# MYBPC2 – Myosin-binding protein C, fast-type, Homo sapiens [Q14324]

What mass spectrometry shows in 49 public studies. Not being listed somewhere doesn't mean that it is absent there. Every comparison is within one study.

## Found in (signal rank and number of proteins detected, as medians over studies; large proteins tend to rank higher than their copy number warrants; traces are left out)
- type 2 skeletal muscle fibers | #57 of 1900 (1 study)
- muscle-tendon tissue | #78 of 3000 (1 study)
- skeletal muscle fibers | #97 of 2200 (7 studies, 33 to 300)
- skeletal muscle | #98 of 2000 (16 studies, middle half 56 to 120)
- skeletal muscle interstitial fluid | #110 of 380 (1 study)
- soleus muscle | #400 of 4700 (2 studies, 270 to 540)
- type 1 skeletal muscle fibers | #560 of 1900 (1 study)
- stool | #250 of 370 (1 study)
- midbrain organoids | #1200 of 6300 (1 study)
- anus | #770 of 2600 (1 study)
- tonsil | #1000 of 2200 (1 study)
- occipital artery | #1600 of 4200 (1 study)
- cerebral organoids | #1900 of 4400 (2 studies, 1600 to 2200)
- temporal artery | #2100 of 4200 (1 study)
- skull | #2500 of 5100 (1 study)
- vertebra | #2700 of 5700 (1 study)
- pancreatic duct-like organoids | #2200 of 3900 (1 study)
- pancreatic stellate cells | #2900 of 4200 (1 study)
- Huh7 xenograft tumor (Homo sapiens with Mus musculus) | #3000 of 4400 (1 study)
- Ewing sarcoma xenograft tumors (Homo sapiens with Mus musculus) | #3600 of 5600 (1 study)
- Merkel cell carcinoma xenograft tumor (Homo sapiens with Mus musculus) | #5100 of 11000 (1 study)
- OCI-Ly1 cells | #4900 of 7900 (1 study)

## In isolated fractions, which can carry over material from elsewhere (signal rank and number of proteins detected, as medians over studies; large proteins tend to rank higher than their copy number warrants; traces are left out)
- skeletal muscle, mitochondria-enriched fraction | #60 of 1100 (1 study)

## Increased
- testosterone, follistatin and myokine cocktail combined vs untreated — human embryonic stem cell-derived skeletal muscle myotubes (GENEA016 line) differentiated in culture — 3.7× (n=3)
- follistatin vs untreated — human embryonic stem cell-derived skeletal muscle myotubes (GENEA016 line) differentiated in culture — 5.4× (n=3)
- differentiation day 2 (48 h) vs proliferating myoblasts (day -1) — immortalized human KM155C25 skeletal muscle satellite cells — 1.5× (n=3)
- differentiation day 3 (72 h) vs proliferating myoblasts (day -1) — immortalized human KM155C25 skeletal muscle satellite cells — 3.2× (n=3)
- differentiation day 4 (96 h) vs proliferating myoblasts (day -1) — immortalized human KM155C25 skeletal muscle satellite cells — 5.4× (n=3)
- PMA (96 h) vs untreated — human MO3.13 oligodendroglial cell line — quantified only in PMA 96 h (n=3)
- IGF1 supplementation vs none, day 3 of differentiation — primary human myotubes differentiated in culture from skeletal muscle myoblasts in serum-free medium — 2.3× (n=4)
- IGF1 supplementation vs none, day 5 of differentiation — primary human myotubes differentiated in culture from skeletal muscle myoblasts in serum-free medium — 3.8× (n=4)
- IGF1 supplementation vs none, day 7 of differentiation — primary human myotubes differentiated in culture from skeletal muscle myoblasts in serum-free medium — 4.9× (n=4)
- IGF1 supplementation vs none, day 8 of differentiation — primary human myotubes differentiated in culture from skeletal muscle myoblasts in serum-free medium — 4.1× (n=4); this study has 3 more such comparisons
- 3 nM carfilzomib (16 h) vs DMSO — human OPM2 multiple myeloma cells — 1.5× (n=3)

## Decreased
- iPSC 201B7 vs parental dermal fibroblasts — human induced pluripotent stem cells 201B7 vs human dermal fibroblasts HDF1388 in culture — quantified only in Fibroblasts (n=3)
- long-term endurance training vs untrained, in men — vastus lateralis skeletal muscle of adult men — 1.6× (n=9)
- 2 days after wounding vs 1 day after wounding — full-thickness skin biopsies from leg wounds of healthy older adults — 1.4× (n=14)
- 7 days after wounding vs 1 day after wounding — full-thickness skin biopsies from leg wounds of healthy older adults — 1.5× (n=14)
- temozolomide for 6 days vs untreated — human U251 glioblastoma cells under continuous temozolomide treatment — 1.7× (n=5)

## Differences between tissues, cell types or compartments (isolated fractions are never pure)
- type II vs type I fibers, before training — Homo sapiens skeletal muscle — 63× higher (n=12)
- type II vs type I fibers, before training — Homo sapiens skeletal muscle — 35× higher (n=12)
- fast-twitch vs slow-twitch fibers, before training — Homo sapiens skeletal muscle fibers — 8.6× higher (n=5)
- type 2 vs type 1 fibres, before training — Homo sapiens — 14× higher (n=4)

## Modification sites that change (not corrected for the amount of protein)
- S167 phosphorylation (Q14324): 30 min anti-IgM stimulation vs unstimulated, both with DMSO solvent — human BL-2 Burkitt lymphoma cells — 1.4× higher (n=2)